**Tetratricopeptide repeat protein 38 (ttc38) in Danio rerio**

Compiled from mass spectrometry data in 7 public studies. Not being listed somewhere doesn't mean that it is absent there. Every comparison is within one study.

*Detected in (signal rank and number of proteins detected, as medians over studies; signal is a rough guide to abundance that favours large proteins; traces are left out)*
• larval trunk | no. 340 of 5700 (1 study)
• liver | no. 920 of 5200 (1 study)
• gastrointestinal tract | no. 760 of 1700 (1 study)
• retina | no. 800 of 1300 (1 study)
• embryo | no. 2400 of 7700 (1 study)
• ventricle | no. 2100 of 5000 (1 study)
• atrium | no. 2300 of 5300 (1 study)

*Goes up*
• zebrafish PAC2 embryonic cell line cultured cells | day 14 (stationary phase) vs day 8 (exponential phase) | 2.3× (n=4)
• zebrafish PAC2 embryonic cell line cultured cells | day 28 (late stationary phase) vs day 4 (early exponential phase) | 3.1× (n=3)
• zebrafish PAC2 embryonic cell line cultured cells | day 18 (early stationary phase) vs day 7 (mid-exponential phase) | 2.7× (n=3)